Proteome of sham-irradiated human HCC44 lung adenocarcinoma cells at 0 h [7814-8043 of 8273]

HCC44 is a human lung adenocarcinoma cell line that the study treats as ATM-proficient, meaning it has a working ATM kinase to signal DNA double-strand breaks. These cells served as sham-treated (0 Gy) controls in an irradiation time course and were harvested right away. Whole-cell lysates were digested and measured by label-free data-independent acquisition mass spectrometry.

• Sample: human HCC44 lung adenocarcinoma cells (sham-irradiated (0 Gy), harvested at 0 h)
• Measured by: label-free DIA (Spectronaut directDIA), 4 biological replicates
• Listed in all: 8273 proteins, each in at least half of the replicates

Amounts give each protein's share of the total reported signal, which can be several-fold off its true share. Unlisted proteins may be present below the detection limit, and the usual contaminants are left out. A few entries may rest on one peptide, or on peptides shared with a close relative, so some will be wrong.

7814. ZCCHC24 – Zinc finger CCHC domain-containing protein 24  1.2 ppm
7815. NES – Nestin  1.2 ppm
7816. NPHP4 – Nephrocystin-4  1.2 ppm
7817. SYNPO2 – Synaptopodin-2  1.2 ppm
7818. EPHX2 – Bifunctional epoxide hydrolase 2  1.2 ppm
7819. SH3BP2 – SH3 domain-binding protein 2  1.2 ppm
7820. FAM171A1 – Protein FAM171A1  1.2 ppm
7821. KCTD12 – BTB/POZ domain-containing protein KCTD12  1.2 ppm
7822. NIPA2 – Magnesium transporter NIPA2  1.1 ppm
7823. ACOT11 – Acyl-coenzyme A thioesterase 11  1.1 ppm
7824. TOGARAM1 – TOG array regulator of axonemal microtubules protein 1  1.1 ppm
7825. TRIM44 – Tripartite motif-containing protein 44  1.1 ppm
7826. STYK1 – Tyrosine-protein kinase STYK1  1.1 ppm
7827. TFPT – TCF3 fusion partner  1.1 ppm
7828. CTSF – Cathepsin F  1.1 ppm
7829. DMXL1 – DmX-like protein 1  1.1 ppm
7830. IBTK – Inhibitor of Bruton tyrosine kinase  1.1 ppm
7831. CADM4 – Cell adhesion molecule 4  1.1 ppm
7832. MANBAL – Protein MANBAL  1.1 ppm
7833. RNF19A – E3 ubiquitin-protein ligase RNF19A  1.1 ppm
7834. SNX7 – Sorting nexin-7  1.1 ppm
7835. PLXND1 – Plexin-D1  1.1 ppm
7836. KLHL4 – Kelch-like protein 4  1.1 ppm
7837. PDLIM2 – PDZ and LIM domain protein 2  1.1 ppm
7838. CAPN15 – Calpain-15  1.1 ppm
7839. PRMT7 – Protein arginine N-methyltransferase 7  1.1 ppm
7840. GAB1 – GRB2-associated-binding protein 1  1.1 ppm
7841. TEDC1 – Tubulin epsilon and delta complex protein 1  1.1 ppm
7842. BTBD10 – BTB/POZ domain-containing protein 10  1.1 ppm
7843. FHL1 – Four and a half LIM domains protein 1  1.1 ppm
7844. CCDC80 – Coiled-coil domain-containing protein 80  1.1 ppm
7845. SOX7 – Transcription factor SOX-7  1.1 ppm
7846. TFDP2 – Transcription factor Dp-2  1.1 ppm
7847. SUSD5 – Sushi domain-containing protein 5  1.1 ppm
7848. SP140L – Nuclear body protein SP140-like protein  1.1 ppm
7849. ULK3 – Serine/threonine-protein kinase ULK3  1.1 ppm
7850. ARHGAP27 – Rho GTPase-activating protein 27  1.1 ppm
7851. SYNGR1 – Synaptogyrin-1  1.1 ppm
7852. SEPTIN3 – Neuronal-specific septin-3  1.1 ppm
7853. GPC4 – Glypican-4  1.1 ppm
7854. ZXDC – Zinc finger protein ZXDC  1 ppm
7855. LMTK2 – Serine/threonine-protein kinase LMTK2  1 ppm
7856. GUCD1 – Protein GUCD1  1 ppm
7857. LMO4 – LIM domain transcription factor LMO4  1 ppm
7858. PLEKHG2 – Pleckstrin homology domain-containing family G member 2  1 ppm
7859. CD38 – ADP-ribosyl cyclase/cyclic ADP-ribose hydrolase 1  1 ppm
7860. CABIN1 – Calcineurin-binding protein cabin-1  1 ppm
7861. RAD54L – DNA repair and recombination protein RAD54-like  1 ppm
7862. PHF13 – PHD finger protein 13  1 ppm
7863. RARA – Retinoic acid receptor alpha  1 ppm
7864. FSAF1 – 40S small subunit processome assembly factor 1  1 ppm
7865. MAML3 – Mastermind-like protein 3  1 ppm
7866. CNTNAP3B – Contactin-associated protein-like 3B  1 ppm
7867. NDFIP1 – NEDD4 family-interacting protein 1  1 ppm
7868. TMEM120A – Transmembrane protein 120A  1 ppm
7869. RBL2 – Retinoblastoma-like protein 2  1 ppm
7870. FBXO46 – F-box only protein 46  1 ppm
7871. MYH3 – Myosin-3  0.99 ppm
7872. KALRN – Kalirin  0.99 ppm
7873. FEZ2 – Fasciculation and elongation protein zeta-2  0.99 ppm
7874. LAGE3 – EKC/KEOPS complex subunit LAGE3  0.98 ppm
7875. PHF2 – Lysine-specific demethylase PHF2  0.98 ppm
7876. LTBP1 – Latent-transforming growth factor beta-binding protein 1  0.98 ppm
7877. KPTN – KICSTOR complex protein kaptin  0.98 ppm
7878. ARID3B – AT-rich interactive domain-containing protein 3B  0.97 ppm
7879. ZBED6 – Zinc finger BED domain-containing protein 6  0.96 ppm
7880. ARHGEF9 – Rho guanine nucleotide exchange factor 9  0.96 ppm
7881. SLC25A23 – Mitochondrial adenyl nucleotide antiporter SLC25A23  0.96 ppm
7882. UBE3B – Ubiquitin-protein ligase E3B  0.96 ppm
7883. F2RL1 – Proteinase-activated receptor 2  0.96 ppm
7884. TRNAU1AP – tRNA selenocysteine 1-associated protein 1  0.95 ppm
7885. USP28 – Ubiquitin carboxyl-terminal hydrolase 28  0.95 ppm
7886. ZBTB8A – Zinc finger and BTB domain-containing protein 8A  0.95 ppm
7887. SSX2IP – Afadin- and alpha-actinin-binding protein  0.95 ppm
7888. MTRFR – Mitochondrial translation release factor in rescue  0.94 ppm
7889. CCP110 – Centriolar coiled-coil protein of 110 kDa  0.94 ppm
7890. FNIP1 – Folliculin-interacting protein 1  0.94 ppm
7891. PGAP1 – GPI inositol-deacylase  0.93 ppm
7892. ARHGEF28 – Rho guanine nucleotide exchange factor 28  0.93 ppm
7893. CCNL2 – Cyclin-L2  0.93 ppm
7894. ZNF460 – Zinc finger protein 460  0.92 ppm
7895. LAMA1 – Laminin subunit alpha-1  0.92 ppm
7896. EAF2 – ELL-associated factor 2  0.92 ppm
7897. IFIT3 – Interferon-induced protein with tetratricopeptide repeats 3  0.92 ppm
7898. TOX2 – TOX high mobility group box family member 2  0.92 ppm
7899. C2orf16 – Chromosome 2 open reading frame 16  0.92 ppm
7900. SANBR – SANT and BTB domain regulator of class switch recombination  0.91 ppm
7901. ZBTB5 – Zinc finger and BTB domain-containing protein 5  0.91 ppm
7902. AZI2 – 5-azacytidine-induced protein 2  0.91 ppm
7903. DYNC2I1 – Cytoplasmic dynein 2 intermediate chain 1  0.91 ppm
7904. RPS6KA5 – Ribosomal protein S6 kinase alpha-5  0.91 ppm
7905. CINP – Cyclin-dependent kinase 2-interacting protein  0.9 ppm
7906. LCOR – Ligand-dependent corepressor  0.9 ppm
7907. PRPF39 – Pre-mRNA-processing factor 39  0.9 ppm
7908. ZYG11B – Protein zyg-11 homolog B  0.9 ppm
7909. VOPP1 – WW domain binding protein VOPP1  0.9 ppm
7910. RASSF1 – Ras association domain-containing protein 1  0.89 ppm
7911. FBXL2 – F-box/LRR-repeat protein 2  0.89 ppm
7912. RASSF8 – Ras association domain-containing protein 8  0.89 ppm
7913. PRDM2 – PR domain zinc finger protein 2  0.89 ppm
7914. PLCB4 – 1-phosphatidylinositol 4,5-bisphosphate phosphodiesterase beta-4  0.88 ppm
7915. SFR1 – Swi5-dependent recombination DNA repair protein 1 homolog  0.88 ppm
7916. UBAC1 – Ubiquitin-associated domain-containing protein 1  0.88 ppm
7917. MIB2 – E3 ubiquitin-protein ligase MIB2  0.87 ppm
7918. WDR53 – WD repeat-containing protein 53  0.87 ppm
7919. FBXO5 – F-box only protein 5  0.87 ppm
7920. DMWD – Dystrophia myotonica WD repeat-containing protein  0.87 ppm
7921. TEP1 – Telomerase protein component 1  0.87 ppm
7922. FAM171A2 – Protein FAM171A2  0.86 ppm
7923. C6orf136 – Uncharacterized protein C6orf136  0.86 ppm
7924. RNASEL – 2-5A-dependent ribonuclease  0.86 ppm
7925. TXNL4B – Thioredoxin-like protein 4B  0.86 ppm
7926. TECPR1 – Tectonin beta-propeller repeat-containing protein 1  0.85 ppm
7927. BLOC1S6 – Biogenesis of lysosome-related organelles complex 1 subunit 6  0.85 ppm
7928. ROBO1 – Roundabout homolog 1  0.84 ppm
7929. MARCHF7 – E3 ubiquitin-protein ligase MARCHF7  0.84 ppm
7930. PITHD1 – PITH domain-containing protein 1  0.84 ppm
7931. IFITM2 – Interferon induced transmembrane protein 2  0.84 ppm
7932. NRIP1 – Nuclear receptor-interacting protein 1  0.84 ppm
7933. AP4B1 – AP-4 complex subunit beta-1  0.84 ppm
7934. FANCB – Fanconi anemia group B protein  0.83 ppm
7935. BDP1 – Transcription factor TFIIIB component B'' homolog  0.83 ppm
7936. ZNHIT1 – Zinc finger HIT domain-containing protein 1  0.83 ppm
7937. RSF1 – Remodeling and spacing factor 1  0.83 ppm
7938. NAV2 – Neuron navigator 2  0.83 ppm
7939. POLR3GL – DNA-directed RNA polymerase III subunit RPC7-like  0.83 ppm
7940. DNAJC21 – DnaJ homolog subfamily C member 21  0.83 ppm
7941. RPS6KC1 – Ribosomal protein S6 kinase delta-1  0.83 ppm
7942. HEMK2 – Methyltransferase HEMK2  0.82 ppm
7943. SAMD11 – Sterile alpha motif domain-containing protein 11  0.82 ppm
7944. LPAR2 – Lysophosphatidic acid receptor 2  0.81 ppm
7945. SSH3 – Protein phosphatase Slingshot homolog 3  0.81 ppm
7946. PTTG1 – Securin  0.8 ppm
7947. TSPAN9 – Tetraspanin-9  0.8 ppm
7948. RNF14 – E3 ubiquitin-protein ligase RNF14  0.8 ppm
7949. LRIG1 – Leucine-rich repeats and immunoglobulin-like domains protein 1  0.8 ppm
7950. RAD1 – Cell cycle checkpoint protein RAD1  0.8 ppm
7951. S1PR5 – Sphingosine 1-phosphate receptor 5  0.8 ppm
7952. ZNF407 – Zinc finger protein 407  0.8 ppm
7953. NT5C – 5'(3')-deoxyribonucleotidase, cytosolic type  0.79 ppm
7954. SMG6 – Telomerase-binding protein EST1A  0.79 ppm
7955. N4BP1 – NEDD4-binding protein 1  0.78 ppm
7956. DAB2IP – Disabled homolog 2-interacting protein  0.78 ppm
7957. ZBTB14 – Zinc finger and BTB domain-containing protein 14  0.78 ppm
7958. ATG2A – Autophagy-related protein 2 homolog A  0.76 ppm
7959. VWA5A – von Willebrand factor A domain-containing protein 5A  0.76 ppm
7960. ZNF324 – Zinc finger protein 324A  0.76 ppm
7961. CEP78 – Centrosomal protein of 78 kDa  0.76 ppm
7962. DMTF1 – Cyclin-D-binding Myb-like transcription factor 1  0.76 ppm
7963. PUS3 – tRNA pseudouridine(38/39) synthase  0.76 ppm
7964. CFAP36 – Cilia- and flagella-associated protein 36  0.75 ppm
7965. GPRC5B – G-protein coupled receptor family C group 5 member B  0.75 ppm
7966. ZCCHC9 – Zinc finger CCHC domain-containing protein 9  0.75 ppm
7967. TRDMT1 – tRNA (cytosine(38)-C(5))-methyltransferase  0.75 ppm
7968. IRAG2 – Inositol 1,4,5-triphosphate receptor associated 2  0.73 ppm
7969. SUPT3H – Transcription initiation protein SPT3 homolog  0.73 ppm
7970. ADAMTS12 – A disintegrin and metalloproteinase with thrombospondin motifs 12  0.73 ppm
7971. PLEKHM2 – Pleckstrin homology domain-containing family M member 2  0.73 ppm
7972. TAF13 – Transcription initiation factor TFIID subunit 13  0.73 ppm
7973. IFT46 – Intraflagellar transport protein 46 homolog  0.73 ppm
7974. MCPH1 – Microcephalin  0.72 ppm
7975. CPEB2 – Cytoplasmic polyadenylation element-binding protein 2  0.72 ppm
7976. SS18L1 – Calcium-responsive transactivator  0.72 ppm
7977. MTHFD2L – Bifunctional methylenetetrahydrofolate dehydrogenase/cyclohydrolase 2, mitochondrial  0.72 ppm
7978. ADIPOR2 – Adiponectin receptor protein 2  0.72 ppm
7979. ZMAT3 – Zinc finger matrin-type protein 3  0.71 ppm
7980. ZBTB20 – Zinc finger and BTB domain-containing protein 20  0.71 ppm
7981. ZNF382 – Zinc finger protein 382  0.71 ppm
7982. MYO7B – Unconventional myosin-VIIb  0.71 ppm
7983. EFNA4 – Ephrin-A4  0.71 ppm
7984. WDR25 – WD repeat-containing protein 25  0.71 ppm
7985. MINDY4 – Probable ubiquitin carboxyl-terminal hydrolase MINDY-4  0.71 ppm
7986. PHLDA3 – Pleckstrin homology-like domain family A member 3  0.71 ppm
7987. MBNL3 – Muscleblind-like protein 3  0.7 ppm
7988. BAZ2B – Bromodomain adjacent to zinc finger domain protein 2B  0.7 ppm
7989. RNF216 – E3 ubiquitin-protein ligase RNF216  0.7 ppm
7990. CCDC18 – Coiled-coil domain-containing protein 18  0.7 ppm
7991. AKAP5 – A-kinase anchor protein 5  0.7 ppm
7992. ZER1 – Protein zer-1 homolog  0.7 ppm
7993. ATXN3L – Ataxin-3-like protein  0.7 ppm
7994. STC1 – Stanniocalcin-1  0.7 ppm
7995. RRM2B – Ribonucleoside-diphosphate reductase subunit M2 B  0.7 ppm
7996. FURIN – Furin  0.69 ppm
7997. VPS37A – Vacuolar protein sorting-associated protein 37A  0.69 ppm
7998. WASHC2C – WASH complex subunit 2C  0.69 ppm
7999. MAPKAPK5 – MAP kinase-activated protein kinase 5  0.69 ppm
8000. CACNA2D1 – Voltage-dependent calcium channel subunit alpha-2/delta-1  0.68 ppm
8001. KLHDC10 – Kelch domain-containing protein 10  0.68 ppm
8002. MOCS3 – Adenylyltransferase and sulfurtransferase MOCS3  0.68 ppm
8003. CAAP1 – Caspase activity and apoptosis inhibitor 1  0.67 ppm
8004. DGCR6L – Protein DGCR6L  0.67 ppm
8005. WDR45 – WD repeat domain 45  0.67 ppm
8006. PHF20 – PHD finger protein 20  0.67 ppm
8007. PRKAB2 – 5'-AMP-activated protein kinase subunit beta-2  0.66 ppm
8008. VCAN – Versican core protein  0.66 ppm
8009. DFFB – DNA fragmentation factor subunit beta  0.66 ppm
8010. WDR47 – WD repeat-containing protein 47  0.66 ppm
8011. CAMKMT – Calmodulin-lysine N-methyltransferase  0.66 ppm
8012. OFD1 – Centriole and centriolar satellite protein OFD1  0.65 ppm
8013. SPHK2 – Sphingosine kinase 2  0.65 ppm
8014. DNAJC6 – Auxilin  0.64 ppm
8015. GAS2L3 – GAS2-like protein 3  0.64 ppm
8016. TM2D1 – TM2 domain-containing protein 1  0.64 ppm
8017. NINJ1 – Ninjurin-1  0.63 ppm
8018. UBE2F – NEDD8-conjugating enzyme UBE2F  0.63 ppm
8019. ZNF3 – Zinc finger protein 3  0.63 ppm
8020. HIVEP2 – Transcription factor HIVEP2  0.63 ppm
8021. SMOX – Spermine oxidase  0.63 ppm
8022. ARHGAP42 – Rho GTPase-activating protein 42  0.63 ppm
8023. SCRN2 – Secernin-2  0.63 ppm
8024. IQCB1 – IQ calmodulin-binding motif-containing protein 1  0.63 ppm
8025. ANKIB1 – Ankyrin repeat and IBR domain-containing protein 1  0.62 ppm
8026. RESF1 – Retroelement silencing factor 1  0.61 ppm
8027. SH2D5 – SH2 domain-containing protein 5  0.61 ppm
8028. FBH1 – F-box DNA helicase 1  0.6 ppm
8029. TIPIN – TIMELESS-interacting protein  0.6 ppm
8030. SAMSN1 – SAM domain-containing protein SAMSN-1  0.6 ppm
8031. CAMK1D – Calcium/calmodulin-dependent protein kinase type 1D  0.6 ppm
8032. ABITRAM – Protein Abitram  0.6 ppm
8033. TLR6 – Toll-like receptor 6  0.6 ppm
8034. LYSET – Lysosomal enzyme trafficking factor  0.6 ppm
8035. ABRAXAS1 – BRCA1-A complex subunit Abraxas 1  0.59 ppm
8036. DNA2 – DNA replication ATP-dependent helicase/nuclease DNA2  0.59 ppm
8037. SCAPER – S phase cyclin A-associated protein in the endoplasmic reticulum  0.59 ppm
8038. ZNF286A – Zinc finger protein 286A  0.59 ppm
8039. CCDC14 – Coiled-coil domain-containing protein 14  0.59 ppm
8040. ZFHX3 – Zinc finger homeobox protein 3  0.59 ppm
8041. ARHGAP19 – Rho GTPase-activating protein 19  0.58 ppm
8042. INPP5F – Phosphatidylinositide phosphatase SAC2  0.58 ppm
8043. RFK – Riboflavin kinase  0.57 ppm